== Saccharomyces cerevisiae FAT1 – Very long-chain fatty acid transport protein ==

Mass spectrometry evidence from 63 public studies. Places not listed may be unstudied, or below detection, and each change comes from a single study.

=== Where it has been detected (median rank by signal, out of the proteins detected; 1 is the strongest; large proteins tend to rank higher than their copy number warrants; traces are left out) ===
- meiotic cells: no. 1300 of 2600 (1 study)
- cultured cells: no. 1700 of 3500 (53 studies, middle half 1300 to 2000)
- colonies: no. 1700 of 2500 (1 study)

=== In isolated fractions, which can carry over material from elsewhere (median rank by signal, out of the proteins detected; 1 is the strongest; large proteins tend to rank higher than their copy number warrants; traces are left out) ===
- cultured cells, vacuolar membrane: no. 140 of 2600 (1 study)
- cultured cells, ER membranes, Rtn1 immunoisolation: no. 210 of 2300 (1 study)
- cultured cells, ER membranes, Elo3 immunoisolation: no. 210 of 2100 (1 study)
- cultured cells, vacuoles: no. 310 of 1600 (4 studies, 230 to 520)
- cultured cells, insoluble fraction: no. 960 of 3300 (1 study)
- cultured cells, 1,000 g pellet: no. 1100 of 3900 (1 study)
- cultured cells, 6,000 g pellet: no. 1200 of 4000 (1 study)

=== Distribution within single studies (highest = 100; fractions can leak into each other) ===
- fractions of cultured cells: ER membranes, Rtn1 immunoisolation 100, carbonate-washed membranes 33, crude membranes 15, whole 15
- fractions of cultured cells: 1,000 g pellet 100, 3,000 g pellet 90, 6,000 g pellet 76, 12,000 g pellet 53, down to 24,000 g pellet 34

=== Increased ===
- tunicamycin (4 h) vs untreated — wild-type Saccharomyces cerevisiae cells grown in SCD medium — 1.8-fold (n=4)
- nitrogen limitation (C/N 30) vs carbon limitation — Saccharomyces cerevisiae chemostat cultures at dilution rate 0.2 per hour — 1.4-fold (n=2)
- nitrogen limitation (C/N 50) vs carbon limitation — Saccharomyces cerevisiae chemostat cultures at dilution rate 0.2 per hour — 1.5-fold (n=2)
- Zeocin vs untreated, in wild-type cells — chromatin fraction of alpha-factor G1-arrested Saccharomyces cerevisiae cells — 1.4-fold (n=3)

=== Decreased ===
- desiccated and rehydrated soluble fraction vs total lysate — clarified lysate of Saccharomyces cerevisiae BY4742 cells from log-phase culture — 1.5-fold (n=3)

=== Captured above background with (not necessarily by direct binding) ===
- HA-PUB1 mutant N pull-down vs background control pull-down — anti-HA pull-downs from Saccharomyces cerevisiae cell lysates — 2.4-fold (n=5)
- His-Hsc82 pull-down vs untagged strain pull-down — cobalt-affinity pull-downs from UV-irradiated Saccharomyces cerevisiae W303 cells — quantified only in His-Hsc82 WT (n=3)
- ALFA-tagged Lcb1 pull-down vs untagged control pull-down — anti-ALFA pull-downs from Saccharomyces cerevisiae cells — 2.6-fold (n=3)
- ALFA-tagged Lcb1 lacking transmembrane helix 1 pull-down vs untagged control pull-down — anti-ALFA pull-downs from Saccharomyces cerevisiae cells — 4-fold (n=3)

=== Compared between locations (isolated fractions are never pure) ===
- Elo3-isolated ER membranes vs whole cell lysate — Saccharomyces cerevisiae cells expressing Elo3 bait grown in SCD complete medium — 4.6-fold higher (n=3)
- Rtn1-isolated ER membranes vs whole cell lysate — Saccharomyces cerevisiae cells expressing Rtn1 bait grown in SCD complete medium — 4.6-fold higher (n=3)